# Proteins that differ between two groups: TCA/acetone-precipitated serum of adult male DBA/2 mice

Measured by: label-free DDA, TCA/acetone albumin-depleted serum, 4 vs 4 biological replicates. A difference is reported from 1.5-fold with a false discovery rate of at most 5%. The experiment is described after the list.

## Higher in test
Gene or accession	Accession	Protein	Fold change	q
Saa2	P05367	Serum amyloid A-2 protein	3500-fold	3e-07
Orm2	P07361	Alpha-1-acid glycoprotein 2	280-fold	7e-07
Saa1	P05366	Serum amyloid A-1 protein	110-fold	2e-07
Ldha	P06151	L-lactate dehydrogenase A chain	19-fold	0.0001
P01660	P01660	Ig kappa chain V-III region PC 3741/TEPC 111	16-fold	0.0002
Tpi1	P17751	Triosephosphate isomerase	14-fold	0.0004
Hspa8	P63017	Heat shock cognate 71 kDa protein	13-fold	0.003
Eno1	P17182	Alpha-enolase	12-fold	0.0004
H2-L	P01897	H-2 class I histocompatibility antigen, L-D alpha chain	12-fold	0.0002
Lap3	Q9CPY7	Cytosol aminopeptidase	11-fold	0.0002
Actb	P60710	Actin, cytoplasmic 1	11-fold	3e-05
Ctss	O70370	Cathepsin S	9.5-fold	7e-05
P01750	P01750	Ig heavy chain V region 102	8.8-fold	0.001
H2-D1	P14426	H-2 class I histocompatibility antigen, D-K alpha chain	8.5-fold	4e-05
Pkm	P52480	Pyruvate kinase PKM	7.7-fold	0.0004
Sell	P18337	L-selectin	7.5-fold	0.004
Nme2	Q01768	Nucleoside diphosphate kinase B	7.3-fold	0.0003
H2-Q8	P14430	H-2 class I histocompatibility antigen, Q8 alpha chain	7.2-fold	0.0002
P01671	P01671	Ig kappa chain V-III region PC 7175	7.2-fold	6e-05
P01665	P01665	Ig kappa chain V-III region PC 7043	6.6-fold	0.0002
Lbp	Q61805	Lipopolysaccharide-binding protein	6.4-fold	0.0001
Pgk1	P09411	Phosphoglycerate kinase 1	6.2-fold	0.009
Ighg2b	P01867	Immunoglobulin heavy constant gamma 2B	6.2-fold	0.0003
P01663	P01663	Ig kappa chain V-III region PC 4050	6.1-fold	0.0002
Serpina3n	Q91WP6	Serine protease inhibitor A3N	6-fold	6e-06
Aldoa	P05064	Fructose-bisphosphate aldolase A	5.6-fold	0.006
Ca2	P00920	Carbonic anhydrase 2	5.5-fold	0.01
Gapdh	P16858	Glyceraldehyde-3-phosphate dehydrogenase	5.3-fold	0.007
Orm1	Q60590	Alpha-1-acid glycoprotein 1	5.2-fold	4e-06
H2-K1	P01902	H-2 class I histocompatibility antigen, K-D alpha chain	5.1-fold	0.0003
Apcs	P12246	Serum amyloid P-component	4.8-fold	2e-05
P01644	P01644	Ig kappa chain V-V region HP R16.7	4.8-fold	0.001
Pla2g7	Q60963	Platelet-activating factor acetylhydrolase	4.7-fold	6e-05
Ighg2a	P01865	Immunoglobulin heavy constant gamma 2A	4.6-fold	0.0001
Lcp1	Q61233	Plastin-2	4-fold	0.0004
P18524	P18524	Ig heavy chain V region RF	3.9-fold	0.008
Mdh1	P14152	Malate dehydrogenase, cytoplasmic	3.8-fold	0.03
P10404	P10404	MLV-related proviral Env polyprotein	3.7-fold	0.003
Psma6	Q9QUM9	Proteasome subunit alpha type-6	3.7-fold	0.0003
P01636	P01636	Ig kappa chain V-V region MOPC 149	3.6-fold	0.02
Cat	P24270	Catalase	3.2-fold	0.009
P03987	P03987	Ig gamma-3 chain C region	3.2-fold	0.005
Psma5	Q9Z2U1	Proteasome subunit alpha type-5	3.1-fold	0.001
Cp	Q61147	Ceruloplasmin	2.9-fold	2e-05
P01878	P01878	Ig alpha chain C region	2.8-fold	0.004
Hpx	Q91X72	Hemopexin	2.8-fold	2e-05
P18528	P18528	Ig heavy chain V region 6.96	2.6-fold	0.002
Itih3	Q61704	Inter-alpha-trypsin inhibitor heavy chain H3	2.5-fold	4e-06
Grn	P28798	Progranulin	2.5-fold	0.004
Serpina3m	Q03734	Serine protease inhibitor A3M	2.4-fold	0.0003
Hspa5	P20029	Endoplasmic reticulum chaperone BiP	2.4-fold	0.005
Ambp	Q07456	Protein AMBP	2.3-fold	0.0008
P01631	P01631	Ig kappa chain V-II region 26-10	2.3-fold	0.0006
Ldhb	P16125	L-lactate dehydrogenase B chain	2.2-fold	0.04
Igkv12-41	P01635	Immunoglobulin kappa chain variable 12-41	2.1-fold	0.004
Crp	P14847	C-reactive protein	2.1-fold	0.03
Hrg	Q9ESB3	Histidine-rich glycoprotein	2-fold	0.04
P01638	P01638	Ig kappa chain V-V region L6	2-fold	0.05
Tgfbi	P82198	Transforming growth factor-beta-induced protein ig-h3	1.8-fold	0.03
Itih4	A6X935	Inter alpha-trypsin inhibitor, heavy chain 4	1.8-fold	0.0006
Igkv5-48	P01642	Immunoglobulin kappa variable 5-48	1.7-fold	0.03
Cfb	P04186	Complement factor B	1.6-fold	0.01
Serping1	P97290	Plasma protease C1 inhibitor	1.6-fold	0.01

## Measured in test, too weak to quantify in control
Gene name	Protein id	Protein	Replicates detected
Lcn2	P11672	Neutrophil gelatinase-associated lipocalin	4/4
Saa3	P04918	Serum amyloid A-3 protein	4/4
Hsp90aa1	P07901	Heat shock protein HSP 90-alpha	4/4

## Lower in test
Gene	Accession	Protein name	Fold change	q
Mup2	P11589	Major urinary protein 2	28-fold	0.0005
Fabp4	P04117	Fatty acid-binding protein, adipocyte	14-fold	0.01
Hp	Q61646	Haptoglobin	14-fold	7e-06
Igfals	P70389	Insulin-like growth factor-binding protein complex acid labile subunit	12-fold	7e-05
Apoc2	Q05020	Apolipoprotein C-II	12-fold	4e-06
Proz	Q9CQW3	Vitamin K-dependent protein Z	12-fold	0.0001
Lifr	P42703	Leukemia inhibitory factor receptor	10-fold	7e-06
Mup17	B5X0G2	Major urinary protein 17	9.4-fold	0.002
P01797	P01797	Ig heavy chain V-III region U61	7.8-fold	0.02
Serpina6	Q06770	Corticosteroid-binding globulin	7.5-fold	0.006
Mmrn1	B2RPV6	Multimerin-1	6.5-fold	0.01
Apoc1	P34928	Apolipoprotein C-I	6.4-fold	0.02
Mbl2	P41317	Mannose-binding protein C	6.3-fold	0.0002
C1qb	P14106	Complement C1q subcomponent subunit B	5.3-fold	5e-05
Gp1ba	O35930	Platelet glycoprotein Ib alpha chain	5.1-fold	0.001
Fcn1	O70165	Ficolin-1	5-fold	0.0001
Pon1	P52430	Serum paraoxonase/arylesterase 1	4.7-fold	7e-06
C1qa	P98086	Complement C1q subcomponent subunit A	4.7-fold	0.0001
F10	O88947	Coagulation factor X	4.3-fold	2e-05
Cfp	P11680	Properdin	4.2-fold	7e-05
Adipoq	Q60994	Adiponectin	4.1-fold	0.006
Apoc4	Q61268	Apolipoprotein C-IV	3.8-fold	0.0007
Klkb1	P26262	Plasma kallikrein	3.6-fold	2e-05
Apoc3	P33622	Apolipoprotein C-III	3.5-fold	0.0002
A2m	Q6GQT1	Alpha-2-macroglobulin-P	3.4-fold	0.03
Fbln1	Q08879	Fibulin-1	3.4-fold	0.0002
Sod3	O09164	Extracellular superoxide dismutase [Cu-Zn]	3.2-fold	0.007
Gsn	P13020	Gelsolin	3.2-fold	0.0006
Il1rap	Q61730	Interleukin-1 receptor accessory protein	3.2-fold	0.0002
C8b	Q8BH35	Complement component C8 beta chain	3.1-fold	2e-05
C8g	Q8VCG4	Complement component C8 gamma chain	3-fold	1e-05
Cpn1	Q9JJN5	Carboxypeptidase N catalytic chain	3-fold	0.0001
Selenop	P70274	Selenoprotein P	2.9-fold	0.01
Ces1c	P23953	Carboxylesterase 1C	2.7-fold	3e-05
Cpn2	Q9DBB9	Carboxypeptidase N subunit 2	2.6-fold	0.0001
Apoa2	P09813	Apolipoprotein A-II	2.5-fold	0.003
H2-Q10	P01898	H-2 class I histocompatibility antigen, Q10 alpha chain	2.5-fold	2e-05
Pltp	P55065	Phospholipid transfer protein	2.5-fold	0.006
Mug1	P28665	Murinoglobulin-1	2.4-fold	4e-06
Mbl1	P39039	Mannose-binding protein A	2.3-fold	0.0009
Serpinc1	P32261	Antithrombin-III	2.2-fold	7e-05
C8a	Q8K182	Complement component C8 alpha chain	2.2-fold	0.002
Spp2	Q8K1I3	Secreted phosphoprotein 24	2.1-fold	0.001
Serpina1a	P07758	Alpha-1-antitrypsin 1-1	2.1-fold	9e-05
B2m	P01887	Beta-2-microglobulin	2.1-fold	0.0005
Hgfac	Q9R098	Hepatocyte growth factor activator serine protease	2-fold	0.001
Serpinf2	Q61247	Alpha-2-antiplasmin	2-fold	0.0003
Apoa1	Q00623	Apolipoprotein A-I	2-fold	0.0001
Ttr	P07309	Transthyretin	2-fold	0.0002
Vcam1	P29533	Vascular cell adhesion protein 1	1.9-fold	0.01
Habp2	Q8K0D2	Factor VII-activating protease	1.9-fold	0.02
Serpind1	P49182	Heparin cofactor 2	1.9-fold	0.009
F2	P19221	Prothrombin	1.8-fold	0.0001
Alb	P07724	Albumin	1.8-fold	2e-05
Apom	Q9Z1R3	Apolipoprotein M	1.7-fold	0.03
Serpina1b	P22599	Alpha-1-antitrypsin 1-2	1.7-fold	0.003
Gpld1	O70362	Phosphatidylinositol-glycan-specific phospholipase D	1.7-fold	0.001
Plg	P20918	Plasminogen	1.7-fold	0.003
C9	P06683	Complement component C9	1.7-fold	0.0003
Pzp	Q61838	Pregnancy zone protein	1.7-fold	0.0002
Egfr	Q01279	Epidermal growth factor receptor	1.7-fold	0.003
Masp1	P98064	Mannan-binding lectin serine protease 1	1.7-fold	0.02
Apoa4	P06728	Apolipoprotein A-IV	1.6-fold	0.003
Serpina3k	P07759	Serine protease inhibitor A3K	1.6-fold	0.001
C1s1	Q8CG14	Complement C1s-1 subcomponent	1.5-fold	0.04

The comparison: malaria-associated ARDS at 7 days post-infection vs uninfected control. Male DBA/2 mice infected with Plasmodium berghei ANKA can develop acute respiratory distress syndrome (ARDS), with pleural effusion, lung edema and hemorrhage. Serum from mice diagnosed with ARDS on day 7 after infection was compared with serum from uninfected mice. Albumin was reduced by TCA/acetone precipitation before label-free mass spectrometry.

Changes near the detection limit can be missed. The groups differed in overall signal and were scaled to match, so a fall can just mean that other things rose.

Acute-phase proteins dominate the increases: serum amyloid A-2 and A-1, alpha-1-acid glycoprotein 2, lipopolysaccharide-binding protein and Serpina3n rise, and lipocalin-2 and serum amyloid A-3 are detected only in infected mice. Haptoglobin falls sharply, as expected when it is consumed by hemoglobin released during hemolysis. The increases in glycolytic enzymes (Ldha, Tpi1, Eno1, Pkm, Aldoa), carbonic anhydrase 2 and catalase probably reflect leakage from lysed red cells and injured tissue, not active secretion.